**Akkermansia muciniphila Amuc_0419, General substrate transporter [B2UNE5]**

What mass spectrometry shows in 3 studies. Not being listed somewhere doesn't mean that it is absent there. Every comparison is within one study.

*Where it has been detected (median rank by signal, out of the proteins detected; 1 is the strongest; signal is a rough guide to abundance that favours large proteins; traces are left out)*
- cultured cells	#320 of 1100 (2 studies, 270 to 380)
- feces (Mus musculus with Bacteroides caecimuris with Akkermansia muciniphila)	#1400 of 3900 (1 study)

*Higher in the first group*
- feces of gnotobiotic mice colonized with Bacteroides caecimuris | added Akkermansia muciniphila vs Bacteroides caecimuris alone, in control mice | quantified only in wild type, +Akkermansia (n=6)
- feces of gnotobiotic mice colonized with Bacteroides caecimuris | added Akkermansia muciniphila vs Bacteroides caecimuris alone, in Hsp60-deleted mice | quantified only in Hsp60 deletion, +Akkermansia (n=6)